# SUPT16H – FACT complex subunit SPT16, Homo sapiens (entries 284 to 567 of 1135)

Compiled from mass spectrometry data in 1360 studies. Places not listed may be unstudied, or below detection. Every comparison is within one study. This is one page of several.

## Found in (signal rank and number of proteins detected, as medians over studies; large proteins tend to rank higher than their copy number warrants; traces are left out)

* HFFF2 cells	#540 of 6700 (1 study)
* ACHN cells	#390 of 3400 (1 study)
* astrocytes (Homo sapiens with Human immunodeficiency virus 1 with Severe acute respiratory syndrome coronavirus 2)	#490 of 5600 (1 study)
* endothelial cells	#440 of 4300 (1 study)
* Capan-2 cells	#330 of 2400 (3 studies, 320 to 420)
* HEK293T cells (Homo sapiens with Human immunodeficiency virus 2)	#190 of 820 (1 study)
* BJ-5ta cells	#540 of 6400 (1 study)
* RD cells	#590 of 7700 (2 studies, 570 to 610)
* MV4-11 cells	#540 of 6300 (6 studies, 230 to 850)
* SKM-1 cells	#520 of 6000 (1 study)
* iPSC-derived cardiomyocyte differentiation culture	#450 of 4400 (1 study)
* Calu-3 cells	#580 of 7400 (2 studies, 170 to 1000)
* PC-3 and PC-3M cells	#350 of 2600 (1 study)
* HT-29 cells	#580 of 7100 (6 studies, 410 to 1200)
* SUP-T1 cells	#360 of 2700 (2 studies, 170 to 550)
* skin-derived mast cells	#440 of 4100 (1 study)
* HCT-15 cells	#510 of 5400 (1 study)
* KMS-34 cells	#480 of 4700 (1 study)
* differentiated neural progenitor cells	#540 of 5900 (1 study)
* LS174T cells	#480 of 4700 (2 studies, 450 to 520)
* synovial membrane	#590 of 7000 (1 study)
* medulloblastoma	#620 of 7700 (2 studies, 330 to 910)
* HD-MB03 cells	#470 of 4300 (2 studies, 420 to 520)
* HepG2 cells	#540 of 5800 (21 studies, middle half 390 to 810)
* NT2 cells	#550 of 6100 (2 studies, 470 to 640)
* OVCAR-3 cells	#610 of 7300 (3 studies, 460 to 830)
* fibroblasts	#540 of 5700 (6 studies, 420 to 1500)
* HBEC3-KT cells	#490 of 4600 (1 study)
* T24 cells	#470 of 4400 (4 studies, 110 to 660)
* double-positive cells	#540 of 5800 (1 study)
* podocytes	#370 of 2700 (2 studies, 360 to 390)
* HPAC cells	#360 of 2400 (3 studies, 280 to 440)
* NCM460 cells	#270 of 1300 (1 study)
* MM.1S cells	#550 of 5600 (8 studies, middle half 320 to 690)
* low-grade serous ovarian carcinoma cell lines	#540 of 5500 (1 study)
* IMR-32 cells	#420 of 3200 (1 study)
* SW480 cells	#600 of 6500 (9 studies, middle half 220 to 760)
* osteoblasts	#630 of 7100 (1 study)
* HT-1080 cells	#530 of 5000 (5 studies, 200 to 1100)
* WPMY-1 cells	#410 of 3100 (1 study)
* Panc-1 cells	#560 of 5600 (8 studies, middle half 370 to 830)
* PL45 cells	#380 of 2500 (1 study)
* Huh7 cells	#620 of 6500 (14 studies, middle half 380 to 770)
* retinal pigment epithelium	#640 of 7100 (1 study)
* SK-BR-3 cells	#570 of 5600 (3 studies, 130 to 2500)
* H1299 cells	#650 of 7300 (3 studies, 520 to 3600)
* hTERT RPE-1 cells	#640 of 7100 (3 studies, 300 to 860)
* H4 cells	#550 of 5100 (1 study)
* NCI-H23 cells	#560 of 5400 (2 studies, 310 to 810)
* N/TERT keratinocytes	#520 of 4700 (1 study)
* Burkitt lymphoma tumor	#530 of 4900 (1 study)
* RPMI-8226 cells	#540 of 4900 (3 studies, 190 to 580)
* OCI cells	#420 of 2900 (1 study)
* SK-MEL-2 cells	#630 of 6600 (1 study)
* KGN cells	#500 of 4100 (3 studies, 320 to 1700)
* CFPAC-1 cells	#370 of 2200 (2 studies, 280 to 460)
* luminal progenitor cells	#600 of 5800 (1 study)
* tumor	#620 of 6200 (1 study)
* enteroids	#630 of 6300 (1 study)
* HaCaT cells	#400 of 2500 (9 studies, middle half 360 to 500)
* U251 cells	#580 of 5400 (3 studies, 570 to 750)
* lentoid bodies	#740 of 8700 (1 study)
* activated CD4+ T cells	#470 of 3400 (1 study)
* IGROV1 cells	#580 of 5200 (1 study)
* GAMG cells	#670 of 7000 (2 studies, 580 to 750)
* glioblastoma cells	#570 of 5000 (6 studies, 200 to 2300)
* prostate tumor orthograft (Homo sapiens with Mus musculus)	#440 of 3000 (1 study)
* HFF-1 cells (Homo sapiens with Human betaherpesvirus 5)	#580 of 5100 (1 study)
* JHOC-5 cells	#680 of 6900 (2 studies, 540 to 820)
* LPS141 cells	#660 of 6600 (1 study)
* MCF7-TR cells	#460 of 3100 (1 study)
* BE(2)-C cells	#600 of 5400 (2 studies, 400 to 810)
* MCF7 cells	#530 of 4200 (37 studies, middle half 400 to 790)
* U2OS cells	#570 of 4800 (20 studies, middle half 350 to 830)
* AGS cells	#600 of 5300 (3 studies, 570 to 780)
* SCC-25 cells	#470 of 3300 (1 study)
* MKL-1 cells (Homo sapiens with Merkel cell polyomavirus)	#520 of 3900 (1 study)
* astrocytes (Homo sapiens with Severe acute respiratory syndrome coronavirus 2)	#620 of 5600 (1 study)
* colon cancer cells	#660 of 6100 (1 study)
* HCCLM3 cells	#640 of 5800 (1 study)
* induced regulatory T cells	#500 of 3500 (1 study)
* C-33 A cells	#310 of 1400 (1 study)
* TT cells	#770 of 8100 (1 study)
* neurons	#650 of 5800 (1 study)
* bone marrow leukemic blasts	#400 of 2200 (1 study)
* DU145 cells	#680 of 6200 (2 studies, 480 to 880)
* UPMM2 cells	#470 of 3000 (1 study)
* H4 neuroglioma cells	#510 of 3500 (1 study)
* cortical organoids	#600 of 4800 (5 studies, 460 to 820)
* MKN cells	#410 of 2200 (1 study)
* diffuse intrinsic pontine glioma cells	#440 of 2600 (1 study)
* PC-3 cells	#700 of 6400 (9 studies, middle half 650 to 810)
* K562 cells	#670 of 5900 (24 studies, middle half 570 to 930)
* bone marrow plasma cells	#620 of 4900 (2 studies, 330 to 900)
* LS180 cells	#920 of 11000 (1 study)
* colorectal cancer organoids	#700 of 6200 (3 studies, 220 to 1700)
* SUIT-2 cells	#420 of 2300 (2 studies, 300 to 540)
* H226 cells	#500 of 3100 (1 study)
* mobilized peripheral blood CD34+ cells	#820 of 8300 (1 study)
* A-498 cells	#660 of 5300 (2 studies, 550 to 760)
* NCI-H2030 cells	#670 of 5600 (2 studies, 620 to 720)
* 143B cells	#610 of 4500 (1 study)
* iPSC-derived endothelial cells	#750 of 6700 (1 study)
* midbrain organoids	#600 of 4400 (2 studies, 430 to 770)
* liver sinusoidal endothelial cells	#760 of 6800 (1 study)
* iPSC-derived myoblasts	#690 of 5700 (1 study)
* CD4+ CAR-T cells	#660 of 5100 (1 study)
* ES-2 cells	#640 of 4800 (1 study)
* CaOV3 cells	#660 of 5000 (1 study)
* SK-HEP-1 cells	#560 of 3600 (1 study)
* THP-1 macrophages	#660 of 4800 (8 studies, middle half 490 to 970)
* MOLM-13 cells	#660 of 4800 (4 studies, 300 to 730)
* H460 cells	#650 of 4800 (2 studies, 650 to 660)
* EGI-1 cells	#720 of 5800 (1 study)
* RT-112 cells	#490 of 2600 (2 studies, 260 to 710)
* 2102Ep cells	#540 of 3200 (1 study)
* A431 cells	#760 of 6200 (4 studies, 560 to 1300)
* SiHa cells	#370 of 1400 (1 study)
* LN-18 cells	#460 of 2300 (1 study)
* NCI-H1650 cells	#570 of 3300 (1 study)
* OECM-1 cells	#800 of 6700 (1 study)
* HPDE cells	#500 of 2500 (1 study)
* induced neurons	#750 of 5900 (5 studies, 480 to 2000)
* BT12 cells	#480 of 2400 (1 study)
* Ramos cells	#660 of 4500 (5 studies, 270 to 1000)
* NCI-H838 cells	#560 of 3100 (1 study)
* NUGC cells	#470 of 2200 (1 study)
* leukemic stem/progenitor cells	#880 of 7800 (1 study)
* chronic lymphocytic leukemia cells	#620 of 3800 (3 studies, 430 to 680)
* Caki-1 cells	#530 of 2800 (2 studies, 510 to 550)
* SCC61 cells	#580 of 3300 (1 study)
* pleura	#750 of 5500 (1 study)
* triple-negative breast cancer cells	#490 of 2300 (1 study)
* C1R cells	#490 of 2200 (1 study)
* H1688 cells	#480 of 2200 (1 study)
* LM3 cells	#750 of 5300 (1 study)
* ovarian carcinoma	#690 of 4400 (1 study)
* medulloblastoma tumor	#940 of 8300 (1 study)
* valve interstitial cells	#900 of 7600 (1 study)
* A431/CCKBR cells	#620 of 3500 (1 study)
* Caco-2 cells	#700 of 4500 (7 studies, 150 to 1400)
* JSQ-3 cells	#600 of 3300 (1 study)
* iPSC-derived retinal pigment epithelium	#910 of 7600 (1 study)
* iPSC-derived neurons	#860 of 6800 (6 studies, 230 to 1600)
* MFM223 and MDA-MB-231 cells	#880 of 6900 (1 study)
* pancreatic duct-like organoids	#760 of 5200 (2 studies, 490 to 1000)
* SK-OV-3 cells	#700 of 4400 (4 studies, 510 to 1100)
* QH cells	#630 of 3500 (1 study)
* T cells	#660 of 3700 (7 studies, 210 to 1300)
* RPE1 cells	#600 of 3000 (5 studies, 310 to 1000)
* AMO-1 cells	#680 of 3900 (2 studies, 430 to 930)
* HK-2 cells	#740 of 4600 (2 studies, 530 to 940)
* Caki-2 cells	#620 of 3300 (1 study)
* SK-MEL-239 cells	#740 of 4700 (1 study)
* RPTEC/TERT1 cells	#630 of 3300 (2 studies, 520 to 740)
* Ishikawa cells	#800 of 5400 (2 studies, 120 to 1500)
* NIH:OVCAR-3 cells	#770 of 4900 (1 study)
* cortical plate	#560 of 2600 (1 study)
* lymphoma cell lines	#1100 of 9100 (1 study)
* CD3+ T cells	#610 of 3100 (1 study)
* AML cells	#850 of 5800 (4 studies, 480 to 1600)
* low-density neutrophils	#630 of 3200 (1 study)
* bone marrow mesenchymal stem cells	#830 of 5500 (2 studies, 430 to 1200)
* brain microvascular endothelial cells	#780 of 4900 (5 studies, 610 to 990)
* MEG-01 cells	#960 of 7300 (2 studies, 570 to 1400)
* Patu-T cells	#600 of 2800 (1 study)
* placenta barrier model	#950 of 7000 (1 study)
* cultured breast cell line	#950 of 6900 (1 study)
* AML blasts	#870 of 5800 (2 studies, 370 to 1400)
* soleus muscle	#870 of 5800 (1 study)
* HEL cells	#850 of 5500 (1 study)
* astrocytes	#720 of 4000 (3 studies, 360 to 1300)
* HUVEC	#910 of 6300 (6 studies, 530 to 1000)
* HGEK-16 gingival keratinocytes (Homo sapiens with Aggregatibacter aphrophilus with Aggregatibacter actinomycetemcomitans)	#670 of 3300 (1 study)
* frontal lobe	#630 of 3000 (1 study)
* brain endothelial cells	#1100 of 8500 (1 study)
* neuroepithelial stem cells	#670 of 3200 (1 study)
* HGEK-16 gingival keratinocytes	#650 of 3100 (1 study)
* KM12L4a cells	#890 of 5600 (1 study)
* iPSC-derived neural stem cells (Homo sapiens with Zika virus)	#460 of 1500 (1 study)
* lung	#860 of 5300 (6 studies, 370 to 2400)
* C3A cells	#700 of 3400 (1 study)
* KURAMOCHI cells	#850 of 5100 (1 study)
* pancreatic ductal adenocarcinoma cells	#450 of 1400 (1 study)
* HGEK-16 gingival keratinocytes (Homo sapiens with Aggregatibacter aphrophilus)	#690 of 3300 (1 study)
* Huh7 xenograft tumor (Homo sapiens with Mus musculus)	#790 of 4400 (1 study)
* RMG-1 cells	#600 of 2500 (1 study)
* HSC-6 cells	#680 of 3200 (1 study)
* pluripotent stem cell-derived neurons	#770 of 4100 (1 study)
* HEK293T cells (Homo sapiens with Severe acute respiratory syndrome coronavirus 2)	#870 of 5200 (1 study)
* SK-N-BE(2)-C cells	#830 of 4700 (1 study)
* regulatory T cells	#680 of 3100 (1 study)
* pancreatic neuroendocrine neoplasm	#1000 of 7000 (1 study)
* MCF10A cells	#720 of 3400 (11 studies, middle half 440 to 920)
* ovarian tumor	#1100 of 7300 (3 studies, 520 to 4000)
* SK-MEL-28 cells	#1000 of 7000 (2 studies, 890 to 1200)
* iPSC-derived microglia	#1000 of 6700 (2 studies, 310 to 1700)
* HMy2.C1R cells	#1100 of 7700 (1 study)
* LNCaP cells	#800 of 4000 (7 studies, 520 to 2700)
* Hs 766T cells	#620 of 2400 (2 studies, 510 to 730)
* HGEK-16 gingival keratinocytes (Homo sapiens with Aggregatibacter actinomycetemcomitans)	#730 of 3300 (1 study)
* HMEC-1 cells	#740 of 3300 (1 study)
* pancreatic tumor epithelium	#720 of 3200 (1 study)
* conventional CD4+ T cells	#700 of 3000 (1 study)
* stem cell-derived cardiomyocyte aggregates	#810 of 4000 (1 study)
* skin tumor	#1000 of 6500 (1 study)
* A549-ACE2 cells (Homo sapiens with Severe acute respiratory syndrome-related coronavirus)	#980 of 5700 (1 study)
* trophectoderm stem cells	#720 of 3000 (1 study)
* OVSAHO cells	#920 of 5000 (1 study)
* myotubes	#790 of 3700 (2 studies, 550 to 1000)
* cholangiocytes	#1100 of 7500 (1 study)
* mesangial cells	#1100 of 6800 (1 study)
* craniopharyngioma	#800 of 3600 (1 study)
* BT-20 cells	#1000 of 6000 (2 studies, 200 to 1900)
* MRC-5 cells	#910 of 4700 (2 studies, 670 to 1200)
* nasal mucosa	#840 of 4000 (1 study)
* lung adenocarcinoma cells	#1100 of 7100 (2 studies, 91 to 2200)
* BEAS-2B cells	#670 of 2500 (3 studies, 180 to 680)
* 786-O cells	#540 of 1600 (3 studies, 360 to 660)
* umbilical vein endothelial cells	#990 of 5400 (5 studies, 560 to 1700)
* pancreatic tumor	#1200 of 7600 (3 studies, 1000 to 1500)
* ARPE-19 cells	#1100 of 6600 (2 studies, 470 to 1700)
* CD8+ T cell clones	#730 of 2800 (1 study)
* EBC-1 cells	#970 of 5000 (2 studies, 870 to 1100)
* iPSC-derived skeletal muscle cells	#470 of 1200 (1 study)
* T47D cells	#900 of 4300 (8 studies, middle half 350 to 1200)
* iPSC-derived astrocytes	#1100 of 6800 (4 studies, 620 to 2000)
* naive B cells	#800 of 3300 (2 studies, 580 to 1000)
* brainstem organoids	#770 of 3000 (1 study)
* amniotic fluid cells	#730 of 2700 (1 study)
* blastocyst	#1100 of 5800 (1 study)
* ACH-3P cells	#720 of 2600 (1 study)
* SQ20B cells	#810 of 3200 (1 study)
* intermediate monocytes	#910 of 4100 (1 study)
* kidney endothelial cells	#1300 of 8500 (1 study)
* umbilical cord blood	#670 of 2200 (1 study)
* iPSC-derived neural stem cells	#560 of 1500 (1 study)
* H1975 cells	#790 of 3000 (1 study)
* RH36 cells	#940 of 4300 (1 study)
* UMRC-2 cells	#710 of 2400 (1 study)
* AsPC-1 cells	#920 of 4000 (3 studies, 580 to 1200)
* tonsil	#1000 of 5000 (1 study)
* iPSC-derived neural stem cells (Homo sapiens with Dengue virus)	#570 of 1500 (1 study)
* U-87 MG cells	#1100 of 5200 (4 studies, 580 to 1800)
* bone marrow	#910 of 3800 (2 studies, 730 to 1100)
* bladder cancer cell lines	#1000 of 4900 (1 study)
* liver metastasis	#1300 of 7000 (1 study)
* lung endothelial cells	#1400 of 8500 (1 study)
* endothelial colony forming cells	#1400 of 8300 (1 study)
* intestinal epithelial cell monolayers	#1100 of 5500 (1 study)
* HLE-B3 cells	#1000 of 4600 (1 study)
* teratoma	#890 of 3400 (1 study)
* neural stem cells	#1400 of 8400 (2 studies, 770 to 2000)
* HEK293A cells	#1000 of 4400 (1 study)
* CuFi-5 cells	#930 of 3700 (1 study)
* brain organoids (Homo sapiens with Oropouche virus)	#1100 of 5200 (1 study)
* iPSC-derived cardiomyocytes	#1000 of 4600 (8 studies, middle half 380 to 1800)
* choroid plexus organoids	#1200 of 6300 (1 study)
* myospheres	#760 of 2500 (1 study)
* ECRF24 cells	#890 of 3300 (1 study)
* SUIT-2.028 cells	#650 of 1700 (1 study)
* 2-cell embryo	#1200 of 6100 (1 study)
* adipose-derived stem cells	#870 of 3100 (1 study)
* Huh1 cells	#1200 of 5900 (2 studies, 940 to 1500)
* MRC-5 cells (Homo sapiens with Simian adenovirus Y25 with Severe acute respiratory syndrome coronavirus 2)	#1200 of 5900 (1 study)
* THP-1 cells (Homo sapiens with Mycobacterium marinum)	#870 of 3100 (1 study)
* differentiated SH-SY5Y cells	#570 of 1300 (1 study)
* RCC4 cells	#1300 of 6300 (1 study)
* mesenchymal stem cells	#1100 of 4800 (4 studies, 250 to 1700)
* spleen	#900 of 3200 (1 study)
* BT40 cells	#1100 of 4600 (1 study)
* intrahepatic cholangiocarcinoma cell lines	#820 of 2700 (1 study)
* transplanted colon organoids	#1100 of 4700 (1 study)
* SNU-387 cells	#1300 of 6300 (2 studies, 1100 to 1500)
* prostate cancer organoids	#1400 of 7100 (1 study)
* cortical neurons	#760 of 2200 (1 study)
* metastatic pancreatic ductal adenocarcinoma tumor	#1400 of 7000 (1 study)
* iPSC-derived cortical neurons	#1200 of 5500 (2 studies, 450 to 2000)
* pancreatic stellate cells	#1100 of 4200 (1 study)
* adipose tissue mast cells	#900 of 3000 (1 study)
* colon organoids	#960 of 3300 (3 studies, 800 to 1200)
* BeWo b30 cells	#1100 of 4000 (1 study)
* skin mast cells	#920 of 2900 (1 study)
* Huh7 cells (Homo sapiens with Dengue virus)	#730 of 1800 (1 study)